**Saccharomyces cerevisiae YMR315W Uncharacterized protein YMR315W [Q04869]**

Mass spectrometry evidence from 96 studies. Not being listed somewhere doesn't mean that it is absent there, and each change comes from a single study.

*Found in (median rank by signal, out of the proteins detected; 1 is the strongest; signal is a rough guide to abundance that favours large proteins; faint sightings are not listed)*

- colonies: no. 460 of 2500 (1 study)
- cultured cells: no. 500 of 2800 (91 studies, middle half 390 to 650)
- meiotic cells: no. 540 of 2600 (1 study)
- yeast bread (Triticum aestivum with Saccharomyces cerevisiae): no. 430 of 1400 (1 study)

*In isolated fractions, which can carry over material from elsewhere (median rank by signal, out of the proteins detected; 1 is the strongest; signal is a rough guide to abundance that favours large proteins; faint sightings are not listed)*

- cultured cells, soluble fraction: no. 490 of 2700 (3 studies, 370 to 490)
- cultured cells, cytosol: no. 670 of 2600 (1 study)
- cultured cells, insoluble fraction: no. 770 of 2800 (1 study)

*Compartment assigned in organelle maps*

- cytosol: yeast cells

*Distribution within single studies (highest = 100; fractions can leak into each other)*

- fractions of cultured cells: whole 100, crude membranes 21, carbonate-washed membranes 5, ER membranes, Rtn1 immunoisolation 2
- fractions of cultured cells: cytosol 100, 78,000 g pellet 50, 24,000 g pellet 39, 12,000 g pellet 31, down to 1,000 g pellet 25

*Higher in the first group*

- tunicamycin (4 h) vs untreated [wild-type Saccharomyces cerevisiae cells grown in SCD medium]: 3.5x (n=4)
- tunicamycin (2 h) vs untreated [wild-type Saccharomyces cerevisiae cells grown in SCD medium]: 1.6x (n=4)
- rpn4 deletion vs wild type, both untreated [wild-type Saccharomyces cerevisiae cells grown in SCD medium]: 1.7x (n=4)
- tunicamycin (4 h) vs untreated, in rpn4 deletion cells [wild-type Saccharomyces cerevisiae cells grown in SCD medium]: 1.6x (n=4)
- 42 °C for 60 min vs 25 °C, Hsf1-depleted Msn2/4-deleted cells [Saccharomyces cerevisiae cells]: 2.2x (n=3)
- 37 °C for 60 min vs 25 °C, Hsf1-depleted Msn2/4-deleted cells [Saccharomyces cerevisiae cells]: 3.6x (n=3)
- Hsf1 depletion with Msn2/Msn4 deletion vs wild type, at 37 °C for 60 min [Saccharomyces cerevisiae cells]: 2x (n=3)
- desiccated and rehydrated soluble fraction vs total lysate [clarified lysate of Saccharomyces cerevisiae BY4742 cells from log-phase culture]: 1.6x (n=3)
- 8 mM DTT (2 h) vs untreated [whole-cell homogenate of Saccharomyces cerevisiae (strain SSY122) cells grown in SCD medium]: 4.5x (n=3)
- 2 ug/ml tunicamycin (3 h) vs untreated [whole-cell homogenate of Saccharomyces cerevisiae (strain SSY122) cells grown in SCD medium]: 4x (n=3)

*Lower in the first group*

- psr1 psr2 double deletion vs wild type [Saccharomyces cerevisiae P1 strain colonies grown 4 days on GMA medium]: 1.6x (n=3)
- nitrogen limitation (C/N 30) vs carbon limitation [Saccharomyces cerevisiae chemostat cultures at dilution rate 0.2 per hour]: 1.7x (n=2)
- nitrogen limitation (C/N 50) vs carbon limitation [Saccharomyces cerevisiae chemostat cultures at dilution rate 0.2 per hour]: 1.7x (n=2)
- Hsf1 depletion with Msn2/Msn4 deletion vs wild type, at 25 °C [Saccharomyces cerevisiae cells]: 1.6x (n=3)
- Hsf1 depletion with Msn2/Msn4 deletion vs control strain, at 42 °C for 30 min [Saccharomyces cerevisiae anchor-away strain cells]: 1.6x (n=3)
- oleate vs glucose as carbon source [whole cells of Saccharomyces cerevisiae strain BY4741]: 1.5x (n=4)

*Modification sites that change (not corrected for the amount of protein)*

- T167 phosphorylation (Q04869): nitrogen starvation vs exponential growth, wild type [Saccharomyces cerevisiae wild-type cells grown in synthetic dextrose complete medium]: 2.5x lower (n=6)